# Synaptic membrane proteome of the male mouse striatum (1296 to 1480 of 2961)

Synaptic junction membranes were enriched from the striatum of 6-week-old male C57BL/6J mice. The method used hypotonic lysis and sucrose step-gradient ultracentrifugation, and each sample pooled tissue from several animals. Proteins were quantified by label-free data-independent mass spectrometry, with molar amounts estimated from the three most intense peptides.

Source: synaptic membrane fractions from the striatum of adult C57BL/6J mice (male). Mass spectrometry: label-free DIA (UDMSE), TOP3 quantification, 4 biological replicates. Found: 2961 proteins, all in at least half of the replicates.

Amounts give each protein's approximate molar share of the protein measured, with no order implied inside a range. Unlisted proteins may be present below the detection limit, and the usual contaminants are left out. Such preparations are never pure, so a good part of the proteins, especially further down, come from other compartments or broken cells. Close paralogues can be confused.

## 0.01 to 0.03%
* Abhd6 Monoacylglycerol lipase ABHD6: usual location: late endosome membrane and lysosome
* Abi1 Abl interactor 1: usual location: cytoplasm and nucleus
* Ablim3 Actin-binding LIM protein 3: usual location: cytoplasm
* Ache Acetylcholinesterase: usual location: synapse and secreted
* Acsf2 Medium-chain acyl-CoA ligase ACSF2, mitochondrial: usual location: mitochondrion
* Adgrb2 Adhesion G protein-coupled receptor B2: usual location: cell membrane and secreted
* Adgrl3 Adhesion G protein-coupled receptor L3: usual location: cell membrane and postsynaptic cell membrane
* Akr1a1 Aldo-keto reductase family 1 member A1: usual location: cytoplasm and cytosol
* Aldh1l1 Cytosolic 10-formyltetrahydrofolate dehydrogenase: usual location: cytoplasm and cytosol
* Ank1 Ankyrin-1: usual location: cytoplasm and cytoskeleton
* Ap3b2 AP-3 complex subunit beta-2: usual location: cytoplasmic vesicle and clathrin-coated vesicle membrane
* Arhgap1 Rho GTPase-activating protein 1: usual location: cytoplasm
* Arhgap32 Rho GTPase-activating protein 32: usual location: postsynaptic density and cell projection
* Arhgap44 Rho GTPase-activating protein 44: usual location: cell projection and dendritic spine
* Atp13a1 Endoplasmic reticulum transmembrane helix translocase: usual location: endoplasmic reticulum
* Atp5f1d ATP synthase F(1) complex subunit delta, mitochondrial: usual location: mitochondrion
* Atp6ap1 V-type proton ATPase subunit S1: usual location: endoplasmic reticulum and cytoplasmic vesicle
* Atp9a Probable phospholipid-transporting ATPase IIA: usual location: early endosome membrane and recycling endosome membrane
* Bcap31 B-cell receptor-associated protein 31: usual location: endoplasmic reticulum
* Bcr Breakpoint cluster region protein: usual location: postsynaptic density and cell projection
* Bin1 Myc box-dependent-interacting protein 1: usual location: nucleus and cytoplasm
* Bltp2 Bridge-like lipid transfer protein family member 2: usual location: cell membrane and endoplasmic reticulum
* Bri3bp BRI3-binding protein: usual location: mitochondrion
* C1qbp Complement component 1 Q subcomponent-binding protein, mitochondrial: usual location: mitochondrion and nucleus
* Ccdc177 Coiled-coil domain-containing protein 177
* Ccdc88b Coiled-coil domain-containing protein 88B: usual location: membrane and cytoplasm
* Cisd3 CDGSH iron-sulfur domain-containing protein 3, mitochondrial: usual location: mitochondrion
* Clvs2 Clavesin-2: usual location: Golgi and early endosome membrane
* Cmas N-acylneuraminate cytidylyltransferase: usual location: nucleus
* Coq9 Ubiquinone biosynthesis protein COQ9, mitochondrial: usual location: mitochondrion
* Cox15 Heme A synthase COX15: usual location: mitochondrion
* Cpt1c Palmitoyl thioesterase CPT1C: usual location: synapse and cell projection
* Cyfip1 Cytoplasmic FMR1-interacting protein 1: usual location: cytoplasm and perinuclear region
* Cyria CYFIP-related Rac1 interactor A: usual location: membrane
* Dag1 Dystroglycan 1: usual location: secreted and extracellular space
* Dars1 Aspartate--tRNA ligase, cytoplasmic: usual location: cytoplasm
* Dctn4 Dynactin subunit 4: usual location: cytoplasm and cytoskeleton
* Ddost Dolichyl-diphosphooligosaccharide--protein glycosyltransferase 48 kDa subunit: usual location: endoplasmic reticulum
* Ddx5 Probable ATP-dependent RNA helicase DDX5: usual location: nucleus and nucleolus
* Decr1 2,4-dienoyl-CoA reductase [(3E)-enoyl-CoA-producing], mitochondrial: usual location: mitochondrion
* Dgke Diacylglycerol kinase epsilon: usual location: membrane and cytoplasm
* Dhrs4 Dehydrogenase/reductase SDR family member 4: usual location: peroxisome
* Dscaml1 Cell adhesion molecule DSCAML1: usual location: cell membrane and synapse
* Eci2 Enoyl-CoA delta isomerase 2: usual location: mitochondrion and peroxisome
* Efr3a Protein EFR3 homolog A: usual location: cell membrane and cytoplasm
* Elfn2 Protein phosphatase 1 regulatory subunit 29: usual location: membrane
* Emc2 ER membrane protein complex subunit 2: usual location: endoplasmic reticulum
* Emd Emerin: usual location: nucleus
* Eprs1 Bifunctional glutamate/proline--tRNA ligase: usual location: cytoplasm and cytosol
* Erp29 Endoplasmic reticulum resident protein 29: usual location: endoplasmic reticulum and melanosome
* Fbxl16 F-box/LRR-repeat protein 16
* Fmnl2 Formin-like protein 2
* Fyn Tyrosine-protein kinase Fyn: usual location: cytoplasm and nucleus
* Gabarapl2 Gamma-aminobutyric acid receptor-associated protein-like 2: usual location: cytoplasmic vesicle and autophagosome
* Gabrb1 Gamma-aminobutyric acid receptor subunit beta-1: usual location: postsynaptic cell membrane and cell membrane
* Gfra2 GDNF family receptor alpha-2: usual location: cell membrane
* Gnat2 Guanine nucleotide-binding protein G(t) subunit alpha-2: usual location: cell projection and cilium
* Grik2 Glutamate receptor ionotropic, kainate 2: usual location: cell membrane and postsynaptic cell membrane
* Grin2a Glutamate receptor ionotropic, NMDA 2A: usual location: cell projection and dendritic spine
* Gstm5 Glutathione S-transferase Mu 5: usual location: cytoplasm
* H2bc1 Histone H2B type 1-A: usual location: nucleus and chromosome
* Hagh Hydroxyacylglutathione hydrolase, mitochondrial: usual location: mitochondrion and cytoplasm
* Hcn1 Potassium/sodium hyperpolarization-activated cyclic nucleotide-gated channel 1: usual location: cell membrane
* Hibch 3-hydroxyisobutyryl-CoA hydrolase, mitochondrial: usual location: mitochondrion
* Hkdc1 Hexokinase HKDC1: usual location: cytoplasm and mitochondrion
* Hnrnpa1 Heterogeneous nuclear ribonucleoprotein A1: usual location: nucleus and cytoplasm
* Hnrnph1 Heterogeneous nuclear ribonucleoprotein H: usual location: nucleus and nucleoplasm
* Hnrnpl Heterogeneous nuclear ribonucleoprotein L: usual location: nucleus and nucleoplasm
* Hp1bp3 Heterochromatin protein 1-binding protein 3: usual location: nucleus and chromosome
* Hprt1 Hypoxanthine-guanine phosphoribosyltransferase: usual location: cytoplasm
* Hydin Hydrocephalus-inducing protein: usual location: cell projection and cilium
* Ide Insulin-degrading enzyme: usual location: cytoplasm and cytosol
* Igsf21 Immunoglobulin superfamily member 21: usual location: postsynaptic cell membrane
* Inpp4a Inositol polyphosphate-4-phosphatase type I A: usual location: early endosome membrane and recycling endosome membrane
* Itpka Inositol-trisphosphate 3-kinase A: usual location: cytoplasm and cytoskeleton
* Itsn1 Intersectin-1: usual location: endomembrane system and synapse
* Kiaa1549 UPF0606 protein KIAA1549: usual location: membrane and cell projection
* Kif15 Kinesin-like protein KIF15: usual location: cytoplasm and cytoskeleton
* Lancl1 Glutathione S-transferase LANCL1: usual location: cytoplasm and cell membrane
* Letmd1 LETM1 domain-containing protein 1: usual location: mitochondrion and nucleus
* Lin7c Protein lin-7 homolog C: usual location: cell membrane and basolateral cell membrane
* Lmbrd2 G-protein coupled receptor-associated protein LMBRD2: usual location: cell membrane
* Lnpk Endoplasmic reticulum junction formation protein lunapark: usual location: endoplasmic reticulum
* Lpcat4 Lysophospholipid acyltransferase LPCAT4: usual location: endoplasmic reticulum
* Lzts1 Leucine zipper putative tumor suppressor 1: usual location: cytoplasm and cell membrane
* Manf Mesencephalic astrocyte-derived neurotrophic factor: usual location: secreted and endoplasmic reticulum
* Map2k4 Dual specificity mitogen-activated protein kinase kinase 4: usual location: cytoplasm and nucleus
* Matr3 Matrin-3: usual location: nucleus
* Mobp Myelin-associated oligodendrocyte basic protein: usual location: cytoplasm and perinuclear region
* Mrpl10 Large ribosomal subunit protein uL10m: usual location: mitochondrion
* Mtco1 Cytochrome c oxidase subunit 1: usual location: mitochondrion
* Mthfd1 C-1-tetrahydrofolate synthase, cytoplasmic: usual location: cytoplasm
* Mtpn Myotrophin: usual location: cytoplasm and nucleus
* Myef2 Myelin expression factor 2: usual location: nucleus
* Ncald Neurocalcin-delta
* Ndufaf4 NADH dehydrogenase [ubiquinone] 1 alpha subcomplex assembly factor 4: usual location: mitochondrion and membrane
* Nectin1 Nectin-1: usual location: cell membrane and cell junction
* Nf1 Neurofibromin: usual location: nucleus and nucleolus
* Nfs1 Cysteine desulfurase: usual location: mitochondrion
* Nlgn2 Neuroligin-2: usual location: cell membrane and postsynaptic cell membrane
* Nomo1 BOS complex subunit NOMO1: usual location: endoplasmic reticulum
* Npr1 Atrial natriuretic peptide receptor 1: usual location: membrane
* Nudt3 Diphosphoinositol polyphosphate phosphohydrolase 1: usual location: cytoplasm and nucleus
* Nwd1 NACHT domain- and WD repeat-containing protein 1: usual location: cytoplasm and cytosol
* Pacs1 Phosphofurin acidic cluster sorting protein 1: usual location: Golgi
* Pam16 Mitochondrial import inner membrane translocase subunit TIM16: usual location: mitochondrion
* Park7 Parkinson disease protein 7 homolog: usual location: cell membrane and cytoplasm
* Pdcd6ip Programmed cell death 6-interacting protein: usual location: cytoplasm and cytosol
* Pdpr Pyruvate dehydrogenase phosphatase regulatory subunit, mitochondrial: usual location: mitochondrion
* Pdxk Pyridoxal kinase: usual location: cytoplasm and cytosol
* Pgm1 Phosphoglucomutase-1: usual location: cytoplasm
* Pgrmc2 Membrane-associated progesterone receptor component 2: usual location: membrane and nucleus
* Pip5k1c Phosphatidylinositol 4-phosphate 5-kinase type-1 gamma: usual location: cell membrane and endomembrane system
* Pitrm1 Presequence protease, mitochondrial: usual location: mitochondrion
* Plxnb1 Plexin-B1: usual location: cell membrane
* Pmpcb Mitochondrial-processing peptidase subunit beta: usual location: mitochondrion
* Ppif Peptidyl-prolyl cis-trans isomerase F, mitochondrial: usual location: mitochondrion
* Ppp2cb Serine/threonine-protein phosphatase 2A catalytic subunit beta isoform: usual location: cytoplasm and nucleus
* Prrt1 Proline-rich transmembrane protein 1: usual location: cell membrane and synapse
* Psd PH and SEC7 domain-containing protein 1: usual location: cell membrane and cell projection
* Psip1 PC4 and SFRS1-interacting protein: usual location: nucleus
* Psmd11 26S proteasome non-ATPase regulatory subunit 11
* Ptpa Serine/threonine-protein phosphatase 2A activator: usual location: cytoplasm and nucleus
* Ptpn11 Tyrosine-protein phosphatase non-receptor type 11: usual location: cytoplasm
* Ptrh2 Peptidyl-tRNA hydrolase 2, mitochondrial: usual location: mitochondrion
* Purb Transcriptional regulator protein Pur-beta: usual location: nucleus
* Rab12 Ras-related protein Rab-12: usual location: recycling endosome membrane and lysosome
* Rab3gap2 Rab3 GTPase-activating protein non-catalytic subunit: usual location: cytoplasm and endoplasmic reticulum
* Rab4a Ras-related protein Rab-4A: usual location: membrane and cytoplasm
* Rab4b Ras-related protein Rab-4B: usual location: cell membrane and early endosome membrane
* Rab8a Ras-related protein Rab-8A: usual location: cell membrane and Golgi
* Rack1 Small ribosomal subunit protein RACK1: usual location: cell membrane and cytoplasm
* Rasgrp2 RAS guanyl-releasing protein 2: usual location: cytoplasm and cytosol
* Rbmx RNA-binding motif protein, X chromosome: usual location: nucleus
* Reep2 Receptor expression-enhancing protein 2: usual location: membrane
* Rgs17 Regulator of G-protein signaling 17: usual location: membrane and synapse
* Rgs7bp Regulator of G-protein signaling 7-binding protein: usual location: nucleus and cytoplasm
* Rnf214 RING finger protein 214
* Rpl15 Large ribosomal subunit protein eL15: usual location: cytoplasm
* Rpl27 Large ribosomal subunit protein eL27: usual location: cytoplasm and cytosol
* Rpl29 Large ribosomal subunit protein eL29: usual location: cytoplasm
* Rpl31 Large ribosomal subunit protein eL31: usual location: cytoplasm
* Rps23 Small ribosomal subunit protein uS12: usual location: cytoplasm and cytosol
* Rtcb RNA-splicing ligase RtcB homolog: usual location: nucleus and cytoplasm
* S1pr1 Sphingosine 1-phosphate receptor 1: usual location: cell membrane and endosome
* Sar1a Small COPII coat GTPase SAR1A: usual location: endoplasmic reticulum and Golgi
* Scn1b Sodium channel regulatory subunit beta-1: usual location: cell membrane and perikaryon
* Scrib Protein scribble homolog: usual location: cell membrane and cell junction
* Septin1 Septin-1: usual location: cytoplasm and cytoskeleton
* Sgta Small glutamine-rich tetratricopeptide repeat-containing protein alpha: usual location: cytoplasm and nucleus
* Slc25a20 Mitochondrial carnitine/acylcarnitine carrier protein: usual location: mitochondrion
* Slc25a42 Mitochondrial coenzyme A transporter SLC25A42: usual location: mitochondrion
* Slc27a1 Long-chain fatty acid transport protein 1: usual location: cell membrane and mitochondrion
* Slc27a4 Long-chain fatty acid transport protein 4: usual location: endoplasmic reticulum
* Slc7a5 Large neutral amino acids transporter small subunit 1: usual location: apical cell membrane and cell membrane
* Slc9a1 Sodium/hydrogen exchanger 1: usual location: cell membrane and basolateral cell membrane
* Slmap Sarcolemmal membrane-associated protein: usual location: cell membrane and sarcolemma
* Sorbs1 Sorbin and SH3 domain-containing protein 1: usual location: cell junction and adherens junction
* Sorcs2 VPS10 domain-containing receptor SorCS2: usual location: cell membrane and cell projection
* Spcs2 Signal peptidase complex subunit 2: usual location: endoplasmic reticulum
* Sri Sorcin: usual location: cytoplasm and sarcoplasmic reticulum membrane
* Srprb Signal recognition particle receptor subunit beta: usual location: endoplasmic reticulum
* Sugt1 Protein SGT1 homolog: usual location: cytoplasm and nucleus
* Syncrip Heterogeneous nuclear ribonucleoprotein Q: usual location: nucleus and nucleoplasm
* Syt2 Synaptotagmin-2: usual location: cytoplasmic vesicle and secretory vesicle
* Tenm1 Teneurin-1: usual location: cell membrane and cytoplasm
* Th Tyrosine 3-monooxygenase: usual location: cytoplasm and perinuclear region
* Timm17b Mitochondrial import inner membrane translocase subunit Tim17-B: usual location: mitochondrion
* Timmdc1 Complex I assembly factor TIMMDC1, mitochondrial: usual location: mitochondrion
* Tmed2 Transmembrane emp24 domain-containing protein 2: usual location: cytoplasmic vesicle membrane and cytoplasmic vesicle
* Trank1 TPR and ankyrin repeat-containing protein 1
* Trim46 Tripartite motif-containing protein 46: usual location: cell projection and axon
* Trpv2 Transient receptor potential cation channel subfamily V member 2: usual location: cell membrane and cytoplasm
* Txn Thioredoxin: usual location: nucleus and cytoplasm
* Txnrd2 Thioredoxin reductase 2, mitochondrial: usual location: mitochondrion
* Uqcrh Cytochrome b-c1 complex subunit 6, mitochondrial: usual location: mitochondrion
* Uso1 General vesicular transport factor p115: usual location: cytoplasm and cytosol
* Usp5 Ubiquitin carboxyl-terminal hydrolase 5: usual location: cytoplasm and stress granule
* Usp9x Ubiquitin carboxyl-terminal hydrolase 9X: usual location: cytoplasm and cytosol
* Vim Vimentin: usual location: cytoplasm and cytoskeleton
* Wasf1 Actin-binding protein WASF1: usual location: cytoplasm and cytoskeleton
* Wdr47 WD repeat-containing protein 47: usual location: cytoplasm and cytoskeleton
* Wdr48 WD repeat-containing protein 48: usual location: nucleus and cytoplasm
* Yme1l1 ATP-dependent zinc metalloprotease YME1L1: usual location: mitochondrion
* Zfyve26 Zinc finger FYVE domain-containing protein 26: usual location: cytoplasm and cytoskeleton